== Schizosaccharomyces pombe Probable transcriptional regulatory protein C8D2.12c (pi053) [O43075] ==

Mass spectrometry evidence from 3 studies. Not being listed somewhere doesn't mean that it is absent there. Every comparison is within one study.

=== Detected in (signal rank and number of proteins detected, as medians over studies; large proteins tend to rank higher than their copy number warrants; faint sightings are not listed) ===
* cultured cells — #2000 of 3600 (1 study)

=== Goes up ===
* fission yeast p41-nmt1:slp1 cells grown in EMM; thiamine (3 h, slp1 repression) vs no thiamine (3 h): 2× (n=4)
* fission yeast p41-nmt1:slp1 cells grown in EMM; thiamine (4 h, slp1 repression) vs 0 h: 2.1× (n=4)
* fission yeast p41-nmt1:slp1 cells grown in EMM; thiamine (6 h, slp1 repression) vs 0 h: 2.3× (n=4)
* Schizosaccharomyces pombe whole-cell lysates; phosphate-free medium for 24 h vs before starvation: 1.8×